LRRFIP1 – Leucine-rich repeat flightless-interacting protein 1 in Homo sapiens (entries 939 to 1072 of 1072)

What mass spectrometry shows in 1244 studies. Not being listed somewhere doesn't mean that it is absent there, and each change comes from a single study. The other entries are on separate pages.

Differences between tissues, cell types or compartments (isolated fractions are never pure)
* extracellular vesicles vs whole cell lysate, in Homo sapiens trophectoderm stem cells: 2.1-fold lower (n=6)

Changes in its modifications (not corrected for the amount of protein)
* K314 acetylation (Q32MZ4): HDAC3 knockout with catalytically inactive HDAC3 vs wild type, in human HAP1 cells: 1.5-fold higher (n=3)
* S115 phosphorylation (Q32MZ4): CRP-XL (10 µg/ml, 5 min) vs resting, in washed blood platelets from healthy adult volunteers: 2.8-fold lower (n=5)
* S116 phosphorylation (Q32MZ4): 10% serum (10 min) vs untreated, in human cardiac myocytes (HCM) in culture: 1.6-fold lower (n=4)
* S116 phosphorylation (Q32MZ4): 10% serum (10 min) vs untreated, in human HaCaT cells: 3-fold lower (n=4)
* S116 phosphorylation (Q32MZ4): 10% serum (10 min) vs untreated, in human ML-1 cells: 2.1-fold lower (n=4)
* S116 phosphorylation (Q32MZ4): DYRK1A(WT)-SFB overexpression vs parental, in human RPE-1 retinal pigment epithelial cells: 2.2-fold lower (n=4)
* S116 phosphorylation (Q32MZ4): kinase-dead DYRK1A(K188R)-SFB vs wild-type DYRK1A-SFB overexpression, in human RPE-1 retinal pigment epithelial cells: 1.9-fold higher (n=4)
* S116 phosphorylation (Q32MZ4): differentiated adipocytes (solvent) vs preadipocytes, in differentiated human SGBS adipocytes at day 12 vs human SGBS preadipocytes: 3-fold lower (n=4)
* S120 phosphorylation (Q32MZ4): 10% serum (10 min) vs untreated, in human BT-474 cells: 6.3-fold lower (n=4)
* S120 phosphorylation (Q32MZ4): 10% serum (10 min) vs untreated, in human cardiac myocytes (HCM) in culture: 4.3-fold lower (n=4)
* S120 phosphorylation (Q32MZ4): 10% serum (10 min) vs untreated, in human DLD-1 cells: 4.1-fold lower (n=4)
* S120 phosphorylation (Q32MZ4): cardiac progenitor cell EVs (30 min) vs PBS, in human HMEC-1 microvascular endothelial cells: 1.7-fold higher (n=3)
* S120 phosphorylation (Q32MZ4): calcium ionophore-derived EVs (30 min) vs PBS, in human HMEC-1 microvascular endothelial cells: 2.7-fold lower (n=3)
* S120 phosphorylation (Q32MZ4): 10% serum (10 min) vs untreated, in human ML-1 cells: 15-fold lower (n=4)
* S120 phosphorylation (Q32MZ4): vvDD-IL2 vaccinia virus infection vs mock, in human PANC-1 pancreatic carcinoma cells: 1.6-fold lower (n=4)
* S120 phosphorylation (Q32MZ4): okadaic acid vs untreated, in human retinal pigment epithelial cells: 1.3-fold lower (n=3)
* S120 phosphorylation (Q32MZ4): DYRK1B-SFB overexpression (doxycycline, 36 h) vs DYRK1B control line, in human RPE1 epithelial cells: 1.6-fold lower (n=2)
* S120 phosphorylation (Q32MZ4): differentiated adipocytes (solvent) vs preadipocytes, in differentiated human SGBS adipocytes at day 12 vs human SGBS preadipocytes: 6.2-fold lower (n=4)
* S120 phosphorylation (Q32MZ4): 8 days vs 0 min of differentiation, in human pluripotent stem cells differentiating into cerebral organoids: 1.3-fold higher (n=4)
* S120 phosphorylation (Q32MZ4): LB-100 (4 µM, 12 h) vs untreated, in human SW-480 colorectal adenocarcinoma cells: 2-fold higher (n=4)
* S124 phosphorylation (Q32MZ4): differentiated adipocytes (solvent) vs preadipocytes, in differentiated human SGBS adipocytes at day 12 vs human SGBS preadipocytes: 3.8-fold lower (n=4)
* S126 phosphorylation (Q32MZ4): differentiated adipocytes (solvent) vs preadipocytes, in differentiated human SGBS adipocytes at day 12 vs human SGBS preadipocytes: 4.6-fold lower (n=4)
* S16 phosphorylation (Q32MZ4): hypoxia and glucose deprivation vs normoxia and glucose-replete, in human 5637 bladder cancer cells: 3.8-fold lower (n=3)
* S16 phosphorylation (Q32MZ4): 30 min anti-IgM stimulation vs unstimulated, both with DMSO solvent, in human BL-2 Burkitt lymphoma cells: 1.4-fold lower (n=2)
* S16 phosphorylation (Q32MZ4): Salmonella infection (2 h) vs uninfected, in human HCT116 cells: 2.1-fold lower (n=3)
* S16 phosphorylation (Q32MZ4): MRTX1257 (24 h) vs DMSO, in human MIA PaCa-2 pancreatic cancer cells: 2.1-fold lower (n=4)
* S16 phosphorylation (Q32MZ4): 18 nM carfilzomib (24 h) vs DMSO, in human MM.1S multiple myeloma cells: 4.8-fold lower (n=3)
* S16 phosphorylation (Q32MZ4): cisplatin for 24 h vs untreated, V5 control cells, in human OVCAR5 ovarian cancer cells: quantified only in V5 untreated (n=4)
* S16 phosphorylation (Q32MZ4): USP7 inhibitor (2 h) vs untreated, in human retinal pigment epithelial cells: 2.1-fold lower (n=3)
* S16 phosphorylation (Q32MZ4): USP7 inhibitor (4 h) vs untreated, in human retinal pigment epithelial cells: 2.5-fold lower (n=2)
* S16 phosphorylation (Q32MZ4): okadaic acid vs untreated, in human retinal pigment epithelial cells: 1.5-fold lower (n=3)
* S16 phosphorylation (Q32MZ4): DYRK1B-SFB overexpression (doxycycline, 36 h) vs DYRK1B control line, in human RPE1 epithelial cells: 1.5-fold higher (n=2)
* S16 phosphorylation (Q32MZ4): DYRK1A(WT)-SFB overexpression vs parental, in human RPE-1 retinal pigment epithelial cells: 2.3-fold lower (n=4)
* S16 phosphorylation (Q32MZ4): kinase-dead DYRK1A(K188R)-SFB vs wild-type DYRK1A-SFB overexpression, in human RPE-1 retinal pigment epithelial cells: 2.3-fold higher (n=4)
* S16 phosphorylation (Q32MZ4): LB-100 (4 µM, 12 h) vs untreated, in human SW-480 colorectal adenocarcinoma cells: 2.7-fold higher (n=4)
* S16 phosphorylation (Q32MZ4): MRTX1257 (72 h) vs DMSO, in human SW837 colorectal cancer cells: 2.1-fold lower (n=4)
* S3 phosphorylation (Q32MZ4): CT45 siRNA vs control siRNA, carboplatin, in human 59M ovarian cancer cells: quantified only in siCtrl carboplatin (n=4)
* S300 phosphorylation (Q32MZ4): 30 min anti-IgM stimulation vs unstimulated, both with DMSO solvent, in human BL-2 Burkitt lymphoma cells: 2-fold higher (n=2)
* S300 phosphorylation (Q32MZ4): 10% serum (10 min) vs untreated, in human BT-474 cells: 10-fold higher (n=4)
* S300 phosphorylation (Q32MZ4): 10% serum (10 min) vs untreated, in human cardiac myocytes (HCM) in culture: 9.4-fold higher (n=4)
* S300 phosphorylation (Q32MZ4): 10% serum (10 min) vs untreated, in human DLD-1 cells: 15-fold higher (n=4)
* S300 phosphorylation (Q32MZ4): 10% serum (10 min) vs untreated, in human HaCaT cells: 27-fold higher (n=4)
* S300 phosphorylation (Q32MZ4): 10% serum (10 min) vs untreated, in human ML-1 cells: 7.5-fold higher (n=4)
* S467 phosphorylation (Q32MZ4): 10% serum (10 min) vs untreated, in human HaCaT cells: 1.9-fold higher (n=4)
* S467 phosphorylation (Q32MZ4): 10% serum (10 min) vs untreated, in human ML-1 cells: 1.5-fold higher (n=4)
* S467 phosphorylation (Q32MZ4): LB-100 (4 µM, 12 h) vs untreated, in human SW-480 colorectal adenocarcinoma cells: 2.8-fold higher (n=4)
* S471 phosphorylation (Q32MZ4): vvDD-IL2 vaccinia virus infection vs mock, in human PANC-1 pancreatic carcinoma cells: 1.3-fold higher (n=4)
* S521 phosphorylation (Q32MZ4): MRTX1257 (72 h) vs DMSO, in human NCI-H358 lung cancer cells: 1.3-fold lower (n=4)
* S521 phosphorylation (Q32MZ4): MRTX1257 (24 h) vs DMSO, in human MIA PaCa-2 pancreatic cancer cells: 1.4-fold lower (n=4)
* S521 phosphorylation (Q32MZ4): 4 days vs 0 min of differentiation, in human pluripotent stem cells differentiating into cerebral organoids: 1.6-fold lower (n=4)
* S521 phosphorylation (Q32MZ4): 8 days vs 0 min of differentiation, in human pluripotent stem cells differentiating into cerebral organoids: 1.7-fold lower (n=4)
* S555 phosphorylation (Q32MZ4): hypoxia and glucose deprivation vs normoxia and glucose-replete, in human 5637 bladder cancer cells: 2.3-fold higher (n=3)
* S555 phosphorylation (Q32MZ4): GLP-1 (100 nM) vs buffer with 10 mM glucose, in human pancreatic islets from an organ donor: 6.6-fold higher (n=4)
* S564 phosphorylation (Q32MZ4): CT45 siRNA vs control siRNA, untreated, in human 59M ovarian cancer cells: 2.3-fold higher (n=4)
* S564 phosphorylation (Q32MZ4): 30 min anti-IgM stimulation vs unstimulated, both with DMSO solvent, in human BL-2 Burkitt lymphoma cells: 2.6-fold lower (n=2)
* S564 phosphorylation (Q32MZ4): MRTX1257 (24 h) vs DMSO, in human MIA PaCa-2 pancreatic cancer cells: 2.6-fold lower (n=4)
* S564 phosphorylation (Q32MZ4): vvDD-IL2 vaccinia virus infection vs mock, in human PANC-1 pancreatic carcinoma cells: 1.5-fold lower (n=4)
* S564 phosphorylation (Q32MZ4): MRTX1257 (24 h) vs DMSO, in human SW837 colorectal cancer cells: 1.4-fold lower (n=4)
* S564 phosphorylation (Q32MZ4): 10 µM ALGERNON (72 h) vs untreated, in human U251 glioblastoma cells: 1.7-fold higher (n=4)
* S564 and/or S565 phosphorylation (Q32MZ4): cisplatin for 24 h vs untreated, V5-CT45 cells, in human OVCAR5 ovarian cancer cells: 14-fold higher (n=4)
* S565 phosphorylation (Q32MZ4): 30 min anti-IgM stimulation vs unstimulated, both with DMSO solvent, in human BL-2 Burkitt lymphoma cells: 2.5-fold lower (n=2)
* S565 phosphorylation (Q32MZ4): monkeypox virus infection (24 h) vs mock, in human foreskin fibroblast HFF-1 cells: 3.6-fold lower (n=5)
* S565 phosphorylation (Q32MZ4): MRTX1257 (24 h) vs DMSO, in human MIA PaCa-2 pancreatic cancer cells: 2.8-fold lower (n=4)
* S565 phosphorylation (Q32MZ4): vvDD-IL2 vaccinia virus infection vs mock, in human PANC-1 pancreatic carcinoma cells: 1.7-fold lower (n=4)
* S565 phosphorylation (Q32MZ4): 4 days vs 0 min of differentiation, in human pluripotent stem cells differentiating into cerebral organoids: 1.8-fold lower (n=4)
* S565 phosphorylation (Q32MZ4): 8 days vs 0 min of differentiation, in human pluripotent stem cells differentiating into cerebral organoids: 2-fold lower (n=4)
* S565 phosphorylation (Q32MZ4): MRTX1257 (24 h) vs DMSO, in human SW837 colorectal cancer cells: 1.4-fold lower (n=4)
* S565 phosphorylation (Q32MZ4): MRTX1257 (72 h) vs DMSO, in human SW837 colorectal cancer cells: 1.8-fold lower (n=4)
* S565 phosphorylation (Q32MZ4): 10 µM ALGERNON (72 h) vs untreated, in human U251 glioblastoma cells: 1.7-fold higher (n=4)
* S581 phosphorylation (Q32MZ4): MRTX1257 (24 h) vs DMSO, in human NCI-H358 lung cancer cells: 1.3-fold lower (n=4)
* S581 phosphorylation (Q32MZ4): Salmonella infection (30 min) vs uninfected, in human HCT116 cells: 1.6-fold higher (n=3)
* S581 phosphorylation (Q32MZ4): tamoxifen-resistant (TAMR) vs parental, both serum-starved and unstimulated, in human MCF7 breast cancer cells: 3.4-fold higher (n=3)
* S581 phosphorylation (Q32MZ4): vvDD-IL2 vaccinia virus infection vs mock, in human PANC-1 pancreatic carcinoma cells: 1.3-fold lower (n=4)
* S581 phosphorylation (Q32MZ4): LB-100 (4 µM, 12 h) vs untreated, in human SW-480 colorectal adenocarcinoma cells: 2.9-fold higher (n=4)
* S618 phosphorylation (Q32MZ4): 30 min anti-IgM stimulation vs unstimulated, both with DMSO solvent, in human BL-2 Burkitt lymphoma cells: 1.5-fold higher (n=2)
* S618 phosphorylation (Q32MZ4): CRP-XL (10 µg/ml, 5 min) vs resting, in washed blood platelets from healthy adult volunteers: 4.1-fold higher (n=5)
* S618 phosphorylation (Q32MZ4): okadaic acid vs untreated, in human retinal pigment epithelial cells: 1.4-fold higher (n=3)
* S618 phosphorylation (Q32MZ4): SCF (8 min) vs untreated, in human skin-derived mast cells cultured from skin: 3.2-fold higher (n=3)
* S618 phosphorylation (Q32MZ4): SCF (30 min) vs untreated, in human skin-derived mast cells cultured from skin: 4.2-fold higher (n=3)
* S618 phosphorylation (Q32MZ4): SCF (8 min) vs untreated, in human skin-derived mast cells cultured from foreskin tissue: 3.2-fold higher (n=3)
* S618 phosphorylation (Q32MZ4): SCF (30 min) vs untreated, in human skin-derived mast cells cultured from foreskin tissue: 4.2-fold higher (n=3)
* S66 phosphorylation (Q32MZ4): brigatinib (2.5 µM, 24 h) vs untreated, in human OVCAR-8 ovarian cancer cells: 2.3-fold lower (n=3)
* S68 phosphorylation (Q32MZ4): MRTX1257 (24 h) vs DMSO, in human NCI-H358 lung cancer cells: 1.3-fold higher (n=4)
* S68 phosphorylation (Q32MZ4): brigatinib (2.5 µM, 24 h) vs untreated, in human OVCAR-8 ovarian cancer cells: 1.8-fold lower (n=3)
* S68 phosphorylation (Q32MZ4): okadaic acid vs untreated, in human retinal pigment epithelial cells: 1.7-fold lower (n=3)
* S68 phosphorylation (Q32MZ4): DYRK1A(WT)-SFB overexpression vs parental, in human RPE-1 retinal pigment epithelial cells: 1.5-fold higher (n=4)
* S68 phosphorylation (Q32MZ4): kinase-dead DYRK1A(K188R)-SFB vs wild-type DYRK1A-SFB overexpression, in human RPE-1 retinal pigment epithelial cells: 1.5-fold lower (n=4)
* S713 phosphorylation (Q32MZ4): DYRK1A(WT)-SFB overexpression vs parental, in human RPE-1 retinal pigment epithelial cells: 2.2-fold lower (n=4)
* S713 phosphorylation (Q32MZ4): kinase-dead DYRK1A(K188R)-SFB vs wild-type DYRK1A-SFB overexpression, in human RPE-1 retinal pigment epithelial cells: 2.2-fold higher (n=4)
* S714 phosphorylation (Q32MZ4): hypoxia and glucose deprivation vs normoxia and glucose-replete, in human 5637 bladder cancer cells: 1.8-fold lower (n=3)
* S714 phosphorylation (Q32MZ4): MRTX1257 (72 h) vs DMSO, in human NCI-H358 lung cancer cells: 2.7-fold lower (n=4)
* S714 phosphorylation (Q32MZ4): FGF4 (1 h) vs untreated, in human MCF-7 breast cancer cells: 2-fold lower (n=3)
* S714 phosphorylation (Q32MZ4): MRTX1257 (24 h) vs DMSO, in human MIA PaCa-2 pancreatic cancer cells: 1.5-fold lower (n=4)
* S714 phosphorylation (Q32MZ4): cisplatin for 24 h vs untreated, V5-CT45 cells, in human OVCAR5 ovarian cancer cells: 1.9-fold lower (n=4)
* S714 phosphorylation (Q32MZ4): DYRK1B-SFB overexpression (doxycycline, 36 h) vs DYRK1B control line, in human RPE1 epithelial cells: 2.3-fold lower (n=2)
* S714 phosphorylation (Q32MZ4): DYRK1A(WT)-SFB overexpression vs parental, in human RPE-1 retinal pigment epithelial cells: 2.6-fold lower (n=4)
* S714 phosphorylation (Q32MZ4): kinase-dead DYRK1A(K188R)-SFB vs wild-type DYRK1A-SFB overexpression, in human RPE-1 retinal pigment epithelial cells: 2.9-fold higher (n=4)
* S714 phosphorylation (Q32MZ4): 4 days vs 0 min of differentiation, in human pluripotent stem cells differentiating into cerebral organoids: 1.7-fold lower (n=4)
* S714 phosphorylation (Q32MZ4): 8 days vs 0 min of differentiation, in human pluripotent stem cells differentiating into cerebral organoids: 1.6-fold lower (n=4)
* S714 phosphorylation (Q32MZ4): MRTX1257 (72 h) vs DMSO, in human SW837 colorectal cancer cells: 1.9-fold lower (n=4)
* S733 phosphorylation (Q32MZ4): MRTX1257 (72 h) vs DMSO, in human NCI-H358 lung cancer cells: 2.1-fold lower (n=4)
* S733 phosphorylation (Q32MZ4): monkeypox virus infection (24 h) vs mock, in human foreskin fibroblast HFF-1 cells: 2.9-fold higher (n=5)
* S733 phosphorylation (Q32MZ4): MRTX1257 (24 h) vs DMSO, in human MIA PaCa-2 pancreatic cancer cells: 1.7-fold lower (n=4)
* S733 and/or S735 phosphorylation (Q32MZ4): differentiated adipocytes (solvent) vs preadipocytes, in differentiated human SGBS adipocytes at day 12 vs human SGBS preadipocytes: 3.6-fold lower (n=4)
* S766 phosphorylation (Q32MZ4): 10% serum (10 min) vs untreated, in human BT-474 cells: 5.9-fold higher (n=4)
* S766 phosphorylation (Q32MZ4): 10% serum (10 min) vs untreated, in human cardiac myocytes (HCM) in culture: 8.3-fold higher (n=4)
* S766 phosphorylation (Q32MZ4): 10% serum (10 min) vs untreated, in human DLD-1 cells: 18-fold higher (n=4)
* S766 phosphorylation (Q32MZ4): 10% serum (10 min) vs untreated, in human HaCaT cells: 28-fold higher (n=4)
* S766 phosphorylation (Q32MZ4): Salmonella infection (30 min) vs uninfected, in human HCT116 cells: 1.6-fold lower (n=3)
* S766 phosphorylation (Q32MZ4): Salmonella infection (2 h) vs uninfected, in human HCT116 cells: 1.9-fold lower (n=3)
* S766 phosphorylation (Q32MZ4): PIM3 overexpression vs control, in human liver cancer cells: 1.6-fold lower (n=3)
* S766 phosphorylation (Q32MZ4): 10% serum (10 min) vs untreated, in human MIA PaCa-2 cells: 2-fold higher (n=4)
* S766 phosphorylation (Q32MZ4): 10% serum (10 min) vs untreated, in human ML-1 cells: 3.3-fold higher (n=4)
* S766 phosphorylation (Q32MZ4): cisplatin for 24 h vs untreated, V5-CT45 cells, in human OVCAR5 ovarian cancer cells: 2.8-fold higher (n=4)
* S766 phosphorylation (Q32MZ4): okadaic acid vs untreated, in human retinal pigment epithelial cells: 1.7-fold higher (n=3)
* S766 phosphorylation (Q32MZ4): SCF (30 min) vs untreated, in human skin-derived mast cells cultured from skin: 2.7-fold higher (n=3)
* S766 phosphorylation (Q32MZ4): SCF (8 min) vs untreated, in human skin-derived mast cells cultured from skin: quantified only in SCF 8 min (n=3)
* S766 phosphorylation (Q32MZ4): SCF (30 min) vs untreated, in human skin-derived mast cells cultured from foreskin tissue: 2.7-fold higher (n=3)
* S766 phosphorylation (Q32MZ4): LB-100 (4 µM, 12 h) vs untreated, in human SW-480 colorectal adenocarcinoma cells: 4.6-fold higher (n=4)
* S766 phosphorylation (Q32MZ4): trametinib (1 µM, 2 h) vs DMSO, in human WM239a melanoma cells stably expressing BRAF V600E: 11-fold lower (n=4)
* S768 phosphorylation (Q32MZ4): CRP-XL (10 µg/ml, 5 min) vs resting, in washed blood platelets from healthy adult volunteers: 1.4-fold lower (n=5)
* S768 phosphorylation (Q32MZ4): MRTX1257 (24 h) vs DMSO, in human MIA PaCa-2 pancreatic cancer cells: 1.4-fold higher (n=4)
* S768 phosphorylation (Q32MZ4): lapatinib (24 h) vs DMSO, in human OE19 oesophageal adenocarcinoma cells: 3.1-fold lower (n=3)
* S768 phosphorylation (Q32MZ4): copanlisib (24 h) vs vehicle control (24 h), in human pancreatic ductal adenocarcinoma cells: 1.7-fold higher (n=3)
* S768 phosphorylation (Q32MZ4): copanlisib plus subasumstat (24 h) vs vehicle control (24 h), in human pancreatic ductal adenocarcinoma cells: 1.6-fold higher (n=3)
* S768 phosphorylation (Q32MZ4): differentiated adipocytes (solvent) vs preadipocytes, in differentiated human SGBS adipocytes at day 12 vs human SGBS preadipocytes: 3.1-fold lower (n=4)
* S768 phosphorylation (Q32MZ4): 10 µM L41 (72 h) vs untreated, in human U251 glioblastoma cells: 1.6-fold higher (n=4)
* S81 phosphorylation (Q32MZ4): 30 min anti-IgM stimulation vs unstimulated, both with DMSO solvent, in human BL-2 Burkitt lymphoma cells: 1.7-fold higher (n=2)
* T114 and/or S115 phosphorylation (Q32MZ4): differentiated adipocytes (solvent) vs preadipocytes, in differentiated human SGBS adipocytes at day 12 vs human SGBS preadipocytes: 2.7-fold lower (n=4)
* T123 phosphorylation (Q32MZ4): differentiated adipocytes (solvent) vs preadipocytes, in differentiated human SGBS adipocytes at day 12 vs human SGBS preadipocytes: 2.8-fold lower (n=4)
* T295 phosphorylation (Q32MZ4): okadaic acid vs untreated, in human retinal pigment epithelial cells: 2.3-fold higher (n=3)
* T65 phosphorylation (Q32MZ4): kinase-dead DYRK1A(K188R)-SFB vs wild-type DYRK1A-SFB overexpression, in human RPE-1 retinal pigment epithelial cells: 1.4-fold higher (n=4)
* Y597 phosphorylation (Q32MZ4): 30 min anti-IgM stimulation vs unstimulated, both with DMSO solvent, in human BL-2 Burkitt lymphoma cells: 1.7-fold higher (n=2)